PRKAR2A (Protein kinase cAMP-dependent type II regulatory subunit alpha) in Canis lupus

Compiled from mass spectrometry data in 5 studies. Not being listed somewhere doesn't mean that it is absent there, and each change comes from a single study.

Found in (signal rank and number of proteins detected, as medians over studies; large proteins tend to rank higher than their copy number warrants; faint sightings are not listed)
- SI-6 cells (Canis lupus familiaris with Influenza A virus): no. 710 of 1300 (1 study)
- endothelial colony-forming cells: no. 1700 of 7200 (1 study)
- mammary tumor: no. 930 of 2000 (1 study)
- MDCK cells (Canis lupus familiaris with Influenza A virus): no. 760 of 1300 (1 study)

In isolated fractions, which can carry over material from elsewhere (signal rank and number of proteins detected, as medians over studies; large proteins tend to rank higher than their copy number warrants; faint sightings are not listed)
- distal colon, mucus: no. 480 of 3600 (1 study)
- duodenum, mucus: no. 620 of 3300 (1 study)
- ileum, mucus: no. 600 of 3100 (1 study)
- proximal colon, mucus: no. 610 of 3200 (1 study)
- jejunum, mucus: no. 670 of 3500 (1 study)
- cecum, mucus: no. 680 of 2700 (1 study)

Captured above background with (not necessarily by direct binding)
- Pals1-APEX2-EGFP with H2O2 (0 min) vs no-peroxide control, in streptavidin pull-downs of APEX2 proximity-labelled proteins from MDCK-II cells: 9.3× (n=3)